Title: dATP

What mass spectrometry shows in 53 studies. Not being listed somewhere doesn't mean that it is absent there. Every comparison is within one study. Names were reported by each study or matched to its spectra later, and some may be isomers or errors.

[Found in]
- infected red blood cells (Plasmodium falciparum with Homo sapiens) — 12 studies
- K562 cells (Homo sapiens) — 6 studies
- MDA-MB-231 cells (Homo sapiens) — 2 studies
- larva (Danio rerio) — 1 study
- pancreas (Homo sapiens) — 1 study
- HT-1080 cells (Homo sapiens) — 1 study
- HK-2 cells (Homo sapiens) — 1 study
- 786-O cells (Homo sapiens) — 1 study
- 786-M1A cells (Homo sapiens) — 1 study
- 786-M2A cells (Homo sapiens) — 1 study
- HOG cells (Homo sapiens) — 1 study
- U2OS cells (Homo sapiens) — 1 study
- UOK262 cells (Homo sapiens) — 1 study
- ICC21 cells (Homo sapiens) — 1 study
- xenograft tumor (Homo sapiens with Mus musculus) — 1 study
- glioblastoma cells (Homo sapiens) — 1 study
- HEK293 cells (Homo sapiens) — 1 study
- MIA PaCa-2 cells (Homo sapiens) — 1 study
- SEM cells (Homo sapiens) — 1 study
- IMR-90 cells (Homo sapiens) — 1 study
- A-498 cells (Homo sapiens) — 1 study
- UMRC-2 cells (Homo sapiens) — 1 study
- UMRC-6 cells (Homo sapiens) — 1 study
- lymphoblastoid cell lines (Homo sapiens) — 1 study
- neural progenitor cells (Homo sapiens) — 1 study
- PC-3 cells (Homo sapiens) — 1 study
- tumor interstitial fluid (Mus musculus) — 1 study
- liver (Mus musculus) — 1 study
- hematopoietic stem and progenitor cells (Mus musculus) — 1 study
- kidney epithelial cells (Mus musculus) — 1 study
- fetal brain (Mus musculus) — 1 study
- placenta (Mus musculus) — 1 study
- MEL cells (Mus musculus) — 1 study
- extraocular muscle (Mus musculus) — 1 study
- thymus (Mus musculus) — 1 study
- Pfa1 cells (Mus musculus) — 1 study
- lung tumor-derived cell lines (Mus musculus) — 1 study
- HY15549 cells (Mus musculus) — 1 study
- small cell lung cancer cells (Mus musculus) — 1 study
- infected red blood cells (Plasmodium falciparum) — 1 study
- cultured cells (Porphyromonas gingivalis) — 1 study
- gastrocnemius muscle (Rattus norvegicus) — 1 study
- heart (Rattus norvegicus) — 1 study
- liver (Rattus norvegicus) — 1 study
- white adipose tissue (Rattus norvegicus) — 1 study
- INS-1 832/13 cells (Rattus norvegicus) — 1 study
- adult female worms (Schistosoma mansoni) — 1 study
- cultured cells (Trypanosoma brucei brucei) — 1 study

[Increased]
- bone marrow-derived macrophages from C57BL/6J mice; IL-4 (20 ng/ml, 16 h) vs untreated, in wild-type: quantified only in WT IL-4 (n=4)
- human HOG oligodendroglioma cells expressing empty vector; BAY 2402234 vs DMSO, in empty-vector cells: 5.6-fold (n=8)
- human HOG oligodendroglioma cells expressing IDH1 R132H; BAY 2402234 vs DMSO, in IDH1 R132H cells: 2.4-fold (n=8)
- human IMR90 fibroblasts treated with mouse embryonic fibroblast exosomes; exosomes containing CtBP2 vs exosomes lacking CtBP2: 1.6-fold (n=3)
- MACS-purified trophozoite-stage Plasmodium falciparum-infected red blood cells from culture; atovaquone (10x IC50, 2.5 h) vs untreated: 1.6-fold (n=3)
- MACS-purified trophozoite-stage Plasmodium falciparum-infected red blood cells from culture; CK-2-68 (10x IC50, 2.5 h) vs untreated: 1.8-fold (n=3)
- MACS-purified trophozoite-stage Plasmodium falciparum 3D7-infected human red blood cells; atovaquone (10x IC50, 2.5 h) vs untreated: 1.7-fold (n=3)
- human K562 cells; inosine vs vehicle, in 2,000 nM folic acid: 2.4-fold (n=3)
- human K562 cells; inosine vs vehicle, in 100 nM folic acid: 2.7-fold (n=3)
- mouse erythroleukemia (MEL) cells; inosine vs vehicle, both in 100 nM folic acid: 2.3-fold (n=3)
- mouse erythroleukemia (MEL) cells; AICAR (500 nM) vs vehicle, both in 2000 nM folic acid: 2.3-fold (n=3)

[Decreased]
- human 786-M1A clear cell renal carcinoma metastatic cells cultured in Plasmax with 2.5% FBS vs human HK2 renal proximal tubule epithelial cells cultured in Plasmax with 2.5% FBS; 786-M1A ccRCC cells vs HK2 renal epithelial cells: 2-fold (n=12)
- human 786-O clear cell renal carcinoma cells cultured in Plasmax with 2.5% FBS vs human HK2 renal proximal tubule epithelial cells cultured in Plasmax with 2.5% FBS; 786-O ccRCC cells vs HK2 renal epithelial cells: 1.6-fold (n=12)
- unpaired adult female Schistosoma mansoni worms cultured in vitro; ascorbate vs no ascorbate (24 h): 3.6-fold (n=5)
- Porphyromonas gingivalis ATCC 33277 cells grown in TSB; curcumin vs untreated, 24 h anaerobic growth in TSB: 1.9-fold (n=3)
- human HT1080 cells; ML162 (10 µM, 2 h) vs DMSO: 2.5-fold (n=3)
- human HT1080 cells; RSL3 (10 µM, 2 h) vs DMSO: 1.7-fold (n=3)
- human K562 cells cultured in RPMI; 100 nM folic acid vs 2,000 nM folic acid (6 days): 2-fold (n=4)
- human K562 cells; SHIN1 (1.25 uM, 48 h) vs vehicle, both in 2000 nM folic acid: 4.6-fold (n=3)
- human K562 cells; 20 nM vs 2000 nM folic acid for 48 h: 1.6-fold (n=3)
- human K562 cells; 0 nM vs 2000 nM folic acid for 48 h: 1.5-fold (n=3)
- human K562 cells; 100 nM folic acid for 4 days vs 2,000 nM folic acid: 2.6-fold (n=4)
- human K562 cells; 100 nM folic acid for 8 days vs 2,000 nM folic acid: 2.7-fold (n=3)
- human K562 cells; 100 nM vs 2000 nM folic acid for 6 days, both with vehicle: 1.6-fold (n=4)
- Fh1 floxed mouse kidney epithelial cells expressing Cas9; Fh1 knockout vs Fh1 floxed, both with Cas9 only: 8.7-fold (n=3)
- human MDA-MB-231 breast cancer cells; fluid shear stress (10 pulses) vs unsheared suspension control: 4.7-fold (n=4)
- mouse erythroleukemia (MEL) cells; SHIN1 (1.25 uM) vs vehicle, both in 2000 nM folic acid: 2.1-fold (n=3)
- mouse erythroleukemia (MEL) cells in culture; 100 nM folic acid for 4 days vs 2,000 nM folic acid: 1.5-fold (n=4)
- mouse erythroleukemia (MEL) cells in culture; 100 nM folic acid for 6 days vs 2,000 nM folic acid: 1.7-fold (n=3)
- mouse erythroleukemia (MEL) cells in culture; 100 nM folic acid for 8 days vs 2,000 nM folic acid: 1.5-fold (n=3)
- small cell lung cancer cells derived from Rb1/Trp53 floxed (RP) mouse tumours; ASCL1-high neuroendocrine floaters vs ASCL1-low non-neuroendocrine stickers: 5.6-fold (n=10)
- human U2OS PRDX1 knockout cells; etoposide (3 h then 24 h release) vs untreated in PRDX1 knockout: quantified only in KO untreated (n=3)